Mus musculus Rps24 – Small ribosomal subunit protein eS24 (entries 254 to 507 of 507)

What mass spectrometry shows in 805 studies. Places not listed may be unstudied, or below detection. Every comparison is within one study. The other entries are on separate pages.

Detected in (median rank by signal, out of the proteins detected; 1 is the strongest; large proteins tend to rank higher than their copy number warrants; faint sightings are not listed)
- naive CD4+ T cells: rank 1100 of 3500 (4 studies, 660 to 1700)
- podocytes: rank 1500 of 5500 (2 studies, 1000 to 1900)
- mesangial cells: rank 1200 of 3500 (1 study)
- circle of Willis: rank 1300 of 4000 (1 study)
- brain: rank 1500 of 5300 (41 studies, middle half 820 to 1900)
- glomerular endothelial cells: rank 1300 of 4000 (1 study)
- adipose tissue: rank 1600 of 6500 (1 study)
- inhibitory forebrain neurons: rank 1200 of 3800 (1 study)
- hippocampus: rank 1400 of 4400 (34 studies, middle half 1000 to 1700)
- sciatic nerve: rank 1600 of 6400 (5 studies, 700 to 1800)
- marginal zone B cells: rank 1400 of 4900 (1 study)
- splenic marginal zone B cells: rank 1400 of 4900 (1 study)
- pancreatic epithelial cells: rank 1500 of 5400 (1 study)
- mixed forebrain culture: rank 1200 of 3300 (1 study)
- cortical GFP-negative cells: rank 1300 of 3900 (2 studies, 1100 to 1500)
- heart infarct border zone: rank 1100 of 2900 (1 study)
- astrocytes: rank 1700 of 6800 (2 studies, 620 to 2800)
- ear dermis: rank 920 of 2000 (1 study)
- hippocampal slice culture: rank 880 of 1800 (1 study)
- hypothalamus: rank 1700 of 6300 (5 studies, 1200 to 3200)
- 8-cell embryo: rank 1300 of 3900 (2 studies, 760 to 1900)
- tibialis anterior muscle: rank 940 of 2000 (3 studies, 450 to 1100)
- back skin dermis: rank 920 of 1900 (1 study)
- spinal cord: rank 1200 of 3400 (4 studies, 440 to 1700)
- testis: rank 1600 of 5500 (8 studies, middle half 1500 to 1900)
- kidney tubules: rank 1700 of 6100 (2 studies, 1600 to 1700)
- hippocampal graft (Homo sapiens with Mus musculus): rank 1900 of 7600 (1 study)
- right ventricle: rank 1600 of 5000 (2 studies, 1200 to 1900)
- abscess interface (Mus musculus with Staphylococcus aureus): rank 1000 of 2200 (1 study)
- forebrain: rank 1900 of 7600 (1 study)
- visceral adipose tissue: rank 1800 of 6300 (2 studies, 1300 to 2200)
- mast cells: rank 1800 of 6600 (1 study)
- ileum (Mus musculus with Schistosoma mansoni): rank 730 of 1100 (1 study)
- prefrontal cortex: rank 1700 of 5600 (4 studies, 1300 to 2500)
- peritoneal mast cells: rank 1500 of 4700 (1 study)
- cerebral cortex: rank 1600 of 4800 (12 studies, middle half 940 to 1800)
- kidney abscess (Mus musculus with Staphylococcus aureus): rank 1000 of 2100 (1 study)
- skin fibroblasts: rank 1700 of 5400 (1 study)
- soleus muscle: rank 1600 of 4800 (5 studies, 890 to 2000)
- superior mesenteric artery: rank 1100 of 2400 (1 study)
- diaphragm: rank 1800 of 6100 (1 study)
- subcutaneous adipose tissue: rank 1800 of 6200 (2 studies, 1100 to 2600)
- trachea: rank 840 of 1300 (1 study)
- metaphase II oocytes: rank 950 of 1600 (1 study)
- lung neutrophils: rank 1500 of 4000 (2 studies, 1100 to 1900)
- morula: rank 1200 of 2400 (4 studies, 890 to 2000)
- muscle-tendon junction: rank 1400 of 3400 (1 study)
- left ventricle: rank 1700 of 4900 (4 studies, 1300 to 3100)
- triceps brachii muscle: rank 1100 of 2000 (1 study)
- gastrocnemius muscle: rank 1300 of 3100 (6 studies, 590 to 2200)
- kidney cortex: rank 1000 of 1700 (1 study)
- hepatoma cells: rank 2300 of 8600 (1 study)
- 1-cell embryo: rank 1200 of 2500 (1 study)
- cortico-hippocampal neurons: rank 1600 of 3800 (1 study)
- synovial fluid: rank 1100 of 2000 (1 study)
- dorsal root ganglion macrophages: rank 1100 of 1900 (1 study)
- calvaria: rank 1800 of 4600 (1 study)
- quadriceps muscle: rank 1600 of 3700 (2 studies, 1300 to 2000)
- 2-cell embryo: rank 1300 of 2200 (1 study)
- activated CD4+ T cells: rank 2000 of 4800 (1 study)
- sperm: rank 1900 of 4600 (2 studies, 1600 to 2300)
- pelvis: rank 2200 of 6100 (1 study)
- aorta: rank 1800 of 4000 (4 studies, 830 to 2200)
- tendon: rank 1400 of 2300 (3 studies, 150 to 1500)
- peripheral nerve: rank 1600 of 2900 (1 study)
- striatum: rank 2200 of 5700 (7 studies, 430 to 3500)
- liver endothelial cells: rank 1900 of 4100 (1 study)
- ovary: rank 2500 of 6900 (2 studies, 1400 to 3600)
- forearm bone: rank 2500 of 6400 (1 study)
- late 1-cell embryo: rank 2300 of 5200 (2 studies, 2200 to 2400)
- nucleus pulposus: rank 2100 of 4300 (1 study)
- rectus femoris muscle: rank 1700 of 2700 (1 study)
- subcutaneous white adipose tissue: rank 2600 of 6100 (3 studies, 1000 to 3600)
- MIN6 cells: rank 3000 of 8300 (1 study)
- medial prefrontal cortex: rank 1600 of 2400 (1 study)
- MII oocytes: rank 2400 of 5200 (3 studies, 940 to 2700)
- thalamus: rank 3100 of 8800 (1 study)
- gonadal adipose tissue: rank 2800 of 6400 (1 study)
- femur: rank 2800 of 6200 (1 study)
- germinal vesicle oocytes: rank 2200 of 3800 (2 studies, 1000 to 3400)
- 4-cell embryo: rank 2200 of 3600 (2 studies, 1400 to 2900)
- late 2-cell embryo: rank 2700 of 5200 (2 studies, 2300 to 3000)
- dentate gyrus: rank 2600 of 3800 (2 studies, 1900 to 3300)

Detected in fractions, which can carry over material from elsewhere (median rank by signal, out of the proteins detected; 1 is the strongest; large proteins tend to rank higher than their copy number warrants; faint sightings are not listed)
- MC3T3-E1 cells, matrix vesicles: rank 21 of 1600 (1 study)
- iKras PDAC cells, RNA-bound proteins (OOPS interface): rank 37 of 2200 (1 study)
- stem cells, chromatin: rank 100 of 4300 (1 study)
- neocortex, 80S ribosomes: rank 74 of 2200 (1 study)
- embryonic tissues, ribosomes: rank 41 of 570 (1 study)
- neocortex, polysomes: rank 78 of 2000 (1 study)
- C2C12 cells, cytoplasm: rank 150 of 6900 (1 study)
- brain microvessels, microvascular fragments: rank 170 of 9100 (1 study)
- heart left ventricle, soluble fraction: rank 140 of 3800 (1 study)
- macrophages, ribosomes: rank 99 of 1400 (1 study)
- embryonic stem cells, nucleus: rank 200 of 5400 (2 studies, 130 to 280)
- forebrain, ribosome-enriched fraction: rank 55 of 400 (1 study)
- embryonic stem cells, ribosome-associated proteins: rank 80 of 730 (1 study)
- J774 macrophages, light membranes: rank 170 of 3100 (1 study)
- Engelbreth-Holm-Swarm sarcoma, extracellular matrix: rank 130 of 1600 (1 study)
- cerebral cortex, cytosol: rank 290 of 8200 (1 study)
- frontal cortex, synaptosomes: rank 190 of 3000 (1 study)
- Neuro-2a cells, soluble fraction: rank 130 of 1300 (1 study)
- cortical neuron soma, soma: rank 280 of 5800 (1 study)
- bone marrow, cytoplasm: rank 320 of 7300 (1 study)
- embryonic stem cells, acid-extracted histones: rank 130 of 1200 (1 study)
- C2C12 cells, nucleus: rank 300 of 5800 (1 study)
- pancreas, extracellular matrix-enriched fraction: rank 140 of 1200 (1 study)
- pluripotent stem cells, chromatin: rank 310 of 5600 (1 study)
- embryonic stem cells, ribosome pellet: rank 120 of 730 (1 study)
- induced regulatory T cells, cell surface: rank 220 of 2400 (1 study)
- embryonic stem cells, mitotic chromosomes: rank 250 of 3100 (1 study)
- brain, RNA-bound proteins (XRNAX): rank 120 of 670 (1 study)
- hippocampus, cytosol: rank 410 of 7800 (1 study)
- heart, decellularized extracellular matrix: rank 240 of 2600 (1 study)
- liver, post-nuclear supernatant: rank 290 of 3800 (1 study)
- testis, 80S ribosomes: rank 190 of 1400 (1 study)
- GT1-7 cells, light organelle pellet: rank 320 of 3500 (1 study)
- B16-F10 cells, protein aggregates: rank 200 of 1400 (1 study)
- RAW264.7 cells, exosomes: rank 160 of 790 (1 study)
- cortical neurons, membranes: rank 260 of 1900 (1 study)
- cancer-associated fibroblasts, culture medium: rank 360 of 3400 (1 study)
- brain, extracellular vesicles: rank 310 of 2300 (2 studies, 190 to 440)
- pancreas, soluble fraction: rank 450 of 4000 (1 study)
- tail tendon, soluble fraction: rank 360 of 2600 (1 study)
- T-cell blasts, exosomes: rank 420 of 3500 (1 study)
- GT1-7 cells, mitochondria: rank 440 of 3400 (1 study)
- liver, cytoplasm: rank 620 of 6600 (1 study)
- brain, pericentric heterochromatin: rank 410 of 2800 (1 study)
- pachytene/diplotene/diakinesis spermatocytes, chromatin: rank 350 of 2000 (1 study)
- splenic dendritic cells, intracellular compartment: rank 300 of 1500 (1 study)
- embryonic stem cells, cytosol: rank 470 of 3300 (1 study)
- hippocampus, synaptosomes: rank 750 of 8100 (1 study)
- embryonic stem cells, chromatin: rank 450 of 2900 (3 studies, 420 to 1200)
- leptotene/zygotene spermatocytes, chromatin: rank 350 of 1700 (1 study)
- mesothelial cells, cytosol: rank 560 of 4200 (1 study)
- cytotoxic T cells, culture medium: rank 280 of 1000 (1 study)
- cerebral cortex, synaptosomes: rank 790 of 8100 (1 study)
- tail tendon, high salt/SDS extract: rank 320 of 1100 (1 study)
- small intestinal epithelial cells, cytosol: rank 670 of 4900 (1 study)
- iKras PDAC cells, OOPS organic phase: rank 500 of 2600 (1 study)
- spinal cord, insoluble fraction: rank 630 of 3800 (1 study)
- mesothelial cells, membranes: rank 820 of 6000 (1 study)
- MH-S cells, extracellular vesicles: rank 730 of 4300 (1 study)
- brain, nucleus: rank 620 of 3100 (1 study)
- heart, membranes: rank 580 of 2700 (1 study)
- dental epithelium, nucleus: rank 500 of 2000 (1 study)
- brown adipocytes, mitochondria: rank 650 of 3200 (1 study)
- hepatic stellate cells, cytosol: rank 650 of 3100 (1 study)
- skeletal muscle, insoluble fraction: rank 500 of 1800 (1 study)
- brain endothelial cells, extracellular vesicles: rank 840 of 4900 (1 study)
- liver, nucleus: rank 630 of 2800 (1 study)
- liver, mitochondria: rank 590 of 2500 (2 studies)
- brown adipose tissue, mitochondria: rank 800 of 4300 (1 study)
- bone marrow, membranes: rank 1100 of 8500 (1 study)
- small intestinal epithelial cells, membranes: rank 1100 of 6400 (1 study)
- embryonic fibroblasts, membranes: rank 830 of 3700 (1 study)
- liver, membranes: rank 800 of 3500 (1 study)
- liver, nuclear extract: rank 1100 of 6500 (1 study)
- skeletal muscle, soluble fraction: rank 770 of 3100 (1 study)
- inferior colliculus, synaptosome-enriched P2 fraction: rank 960 of 4700 (1 study)
- E0771 LM2 cells, plasma membrane: rank 810 of 3300 (1 study)
- retina outer nuclear layer, outer nuclear layer: rank 820 of 3200 (1 study)
- retina photoreceptor segments, photoreceptor segments: rank 860 of 3000 (1 study)
- dermal microvascular endothelial cells, extracellular vesicles: rank 940 of 3300 (1 study)
- kidney, nuclear extract: rank 1400 of 7200 (1 study)
- hepatic stellate cells, membranes: rank 1100 of 3900 (1 study)
- gastrocnemius muscle, soluble fraction: rank 1300 of 4300 (1 study)
- striatum, synaptosomes: rank 1800 of 7800 (1 study)
- gonadal white adipocytes, culture medium: rank 1700 of 6900 (1 study)
- lung, nuclear extract: rank 1800 of 7400 (1 study)
- cerebral cortex, synaptoneurosomes: rank 2500 of 8600 (1 study)

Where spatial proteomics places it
- 40s ribosomal subunit: E14TG2a cells
- 40S ribosome: E14TG2a cells

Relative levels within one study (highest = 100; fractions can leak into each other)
- liver 100, kidney 55, brain 22
- intestinal crypt (Paneth cell-enriched) 100, intestinal villus 39, intestinal smooth muscle 19
- thymus 100, spleen 75, lung 26
- blastocyst 100, morula 50, 8-cell embryo 35, late 1-cell embryo 24, down to late 2-cell embryo 15
- BV-2 cells 100, cultured microglia 73, microglia 42
- liver 100, kidney 59, brain 46
- bone marrow 100, spleen 95, large intestine 52, stomach 50, down to skeletal muscle 14
- paw skin 100, dorsal root ganglion 60, dorsal spinal cord 35, sciatic nerve 14
- fractions of neural stem cells: cytosol 100, whole 56, nucleus 17
- fractions of 4T1 cells: small extracellular vesicles 100, 2800 g pellet 75, large extracellular vesicles 48, blebbisomes 10

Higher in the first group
- 8-cell embryo vs 4-cell embryo — mouse oocytes and preimplantation embryos — 2.1-fold (n=3)
- LPS + IL-4 stimulation vs naive — primary B cells from mouse lymph nodes, activated in culture — 2-fold (n=3)
- activated vs naive — primary B cells from mouse lymph nodes — 2.5-fold (n=3)
- LPS and IL-4 (24 h) vs naive — CD19+ B cells sorted from lymph nodes of adult C57BL/6 mice — 2.1-fold (n=3)
- anti-IgM (40 h) vs naive — B cells purified from lymph nodes of adult C57BL/6 mice — 2.1-fold (n=3)
- anti-IgM + anti-CD40 (40 h) vs naive — B cells purified from lymph nodes of adult C57BL/6 mice — 2-fold (n=3)
- anti-IgM + anti-CD40 + IL-4 (40 h) vs naive — B cells purified from lymph nodes of adult C57BL/6 mice — 1.8-fold (n=3)
- blastocyst vs full-grown oocyte — blastocysts from C57BL/6J female x PWK/PhJ male mice, cultured in vitro from 8-cell embryos vs full-grown oocytes of C57BL/6J female mice — 3.5-fold (n=2)
- mTOR inhibitor (2 days) vs normal E4.5 — single pre-implantation mouse embryos — 3-fold (n=5)
- sorafenib vs DMSO — C2C12 mouse myotubes — 2.2-fold (n=3)
- CD3/CD28 activation for 48 h vs non-stimulated, empty vector — primary CD4+ T cells from mice transduced with an empty vector — 1.7-fold (n=4)
- CD3/CD28 stimulation for 48 h vs not stimulated, Foxk1 knockout — CD8+ T cells from wild-type mice — 1.9-fold (n=4)
- DSS colitis day 80 vs healthy — decellularized extracellular matrix of colon from mice — 2-fold (n=5)
- Citrobacter rodentium infection (14 days) vs uninfected, in epithelial Dhps-deleted mice — isolated colonic epithelial cells of mice — 1.7-fold (n=3)
- lysolecithin lesion at 7 dpi vs no injection — corpus callosum of mice — 1.6-fold (n=4)
- RAPIDASH eluate vs sucrose cushion pellet — ribosome-associated proteins enriched by RAPIDASH from mouse E14 embryonic stem cells vs ribosome-containing sucrose cushion pellet from mouse E14 embryonic stem cells — 1.4-fold (n=3)
- medium from Atg7 knockout adipocytes vs medium from wild type adipocytes, both on high-fat diet — medium conditioned for 24 h by gonadal white adipose tissue adipocytes from high-fat-diet-fed mice — 1.8-fold (n=4)
- heterozygous Chchd10 mutant knock-in vs wild type — heart tissue of mice — 1.4-fold (n=4)
- AAV wild-type Rbm20 vs PBS, in wild-type mice — hearts of mice — 1.3-fold (n=4)
- extracellular Kdo2-lipid A (1 ng/mL, 24 h) vs untreated — immortalized bone-marrow-derived macrophages from mice — 1.6-fold (n=3)
- LPS (6 h) vs untreated — immortalized mouse macrophages (wild type) — 1.5-fold (n=3)
- LPS (6 h) vs untreated, in MARCKS knockout cells — immortalized mouse macrophages with CRISPR MARCKS knockout — 1.9-fold (n=3)
- LPS (24 h) vs untreated, in MARCKS knockout cells — immortalized mouse macrophages with CRISPR MARCKS knockout — 1.6-fold (n=3)
- wild-type Citrobacter rodentium infection vs uninfected — intestinal epithelial cells isolated from the colon of mice — 1.4-fold (n=2)
- DEN-induced tumor vs nontumor tissue of DEN-treated mice — mitochondria isolated from liver of adult C3H/HeJ mice — 1.7-fold (n=9)
- HCC recurrence vs no recurrence — distant normal liver tissue of mice with hepatocellular carcinoma — 1.6-fold (n=7)
- Nedd4-2 conditional knockout vs control, both on vehicle food — lungs of adult mice with doxycycline-inducible Nedd4-2 deletion in lung epithelial cells and littermate controls — 1.7-fold (n=8)
- IgE and IL-33 vs untreated — cultured primary mouse mast cells — 1.7-fold (n=4)
- IL-4 and IL-33 vs untreated — cultured primary mouse mast cells — 1.7-fold (n=4)
- IgE, IL-4 and IL-33 vs untreated — cultured primary mouse mast cells — 1.7-fold (n=4)
- 4F mini-oocytes (day 21) vs in vivo fully grown oocytes — oocyte-like cells (mini-oocytes) induced in culture from mouse embryonic stem cells vs fully grown oocytes collected from ovaries of mice — 2.1-fold (n=3)
- 24 h activation with anti-CD3/CD28 vs resting, young mice — naive CD4+ T cells purified from spleens of mice — 2.2-fold (n=3)
- Tmem232 knockout vs wild type — sperm from the cauda epididymis of 8-week-old male mice — 1.6-fold (n=3)
- smooth muscle-specific LRP1 knockout vs wild type — superior mesenteric artery of 14-week-old mice — 1.7-fold (n=4)

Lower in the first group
- trametinib plus nintedanib (7 days) vs untreated — secreted proteins in concentrated culture supernatant of mouse 9091 pancreatic cancer cells — 1.8-fold (n=3)
- Myc knockout vs control — splenic follicular B cells from mice, sorted and activated in culture with anti-IgM and IL-4 for 24 h — 1.6-fold (n=3)
- M1 polarisation vs M0, wild-type macrophages — conditioned medium (secretome) of cultured wild-type mouse bone marrow-derived macrophages — 2.6-fold (n=4)
- 4 weeks vs 1 week of age — brain of C57BL/6J mice — 2-fold (n=9)
- Beng50 vs untreated, wild-type cells — cultured mouse cells with wild-type ZNG1 — 1.7-fold (n=4)
- 2i + LIF medium vs serum + LIF medium — chromatin purified by SPACE from 46C mouse embryonic stem cells — 1.6-fold (n=2)
- 50 nM rapamycin (40 h) vs DMSO in Elp3 knockout cells — mouse EPP2 pancreatic cancer cells with doxycycline-induced Cas9 — 1.5-fold (n=5)
- Ant1 knockout vs wild type — hearts of C57BL/6J mice — 3-fold (n=3)
- day 4 neutrophils vs day 0 progenitors, control cells — neutrophils differentiated from mouse Hoxb8 cells for 4 days vs mouse Hoxb8 cell-derived progenitors, before differentiation — 1.8-fold (n=3)
- treated vs untreated — ileum of mice — 1.6-fold (n=8)
- extracellular lipid IVa vs extracellular Kdo2-lipid A (1 ng/mL, 24 h) — immortalized bone-marrow-derived macrophages from mice — 1.5-fold (n=3)
- late 2-cell embryo vs late 1-cell embryo — mouse oocytes and preimplantation embryos — 1.6-fold (n=3)
- postnatal day 30 vs postnatal day 1, wild type — whole lenses of postnatal day 30 C57BL/6J mice vs whole lenses of postnatal day 1 C57BL/6J mice — 1.5-fold (n=3)
- high-fat diet vs normal chow diet — liver of mice — 1.5-fold (n=8)
- day 21 vs day 7 of osteogenic differentiation — matrix vesicles isolated from extracellular matrix of MC3T3-E1 mouse osteoblast cultures — 2.6-fold (n=3)
- E17 vs E15.5 — polysome fraction from neocortex of CD-1 mice — 1.8-fold (n=3)
- C26 cancer cachexia vs saline-injected control — myofibrillar fraction of gastrocnemius muscle of male CD2F1 mice — 1.6-fold (n=6)
- zygotene vs leptotene spermatocytes — sorted male germ cells from mouse testis — 1.5-fold (n=3)

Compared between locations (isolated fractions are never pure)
- big EVs vs small EVs — Mus musculus 4T1 cells — 6.5-fold lower (n=3)
- brain capillary fraction vs whole brain lysate — Mus musculus — 1.9-fold higher (n=4)
- GFP-positive interneurons vs GFP-negative cells, both sham — Mus musculus — 1.9-fold higher (n=6)
- dorsal spinal cord vs dorsal root ganglia — Mus musculus — 1.7-fold lower (n=6)
- hippocampus vs cerebral cortex — Mus musculus — 1.6-fold higher (n=16)
- crypt region (Paneth cell-enriched) vs smooth muscle — laser-capture microdissected regions of mouse small intestine — 4.5-fold higher (n=3)
- kidney vs brain — Mus musculus — 2.5-fold higher (n=2)
- kidney vs liver, ZT7 — Mus musculus nuclear extract — 2.3-fold lower (n=3)
- left atrium vs left ventricle — heart tissue of mice — 1.7-fold lower (n=3)
- liver vs kidney — Mus musculus — 1.5-fold higher (n=4)
- liver vs brain — Mus musculus — 4.5-fold higher (n=2)
- liver vs brain — Mus musculus — 2.2-fold higher (n=2)
- lung vs liver — Mus musculus membranes — 3.2-fold lower (n=3)
- lung vs liver, ZT7 — Mus musculus nuclear extract — 4.7-fold lower (n=3)
- nucleus vs whole cell input — mouse neural stem cells — 3.3-fold lower (n=4)
- nucleus vs cytosol — mouse neural stem cells — 6-fold lower (n=4)
- right atrium vs right ventricle — heart tissue of mice — 1.7-fold lower (n=3)
- TIS vs parental cell lysate — Mus musculus T-cell blasts — 3.6-fold lower (n=3)
- exosomes vs parental cell lysate — Mus musculus T-cell blasts — 3.4-fold lower (n=3)
- TIS vs parental cell lysate — Mus musculus T-cell blasts — 4-fold lower (n=3)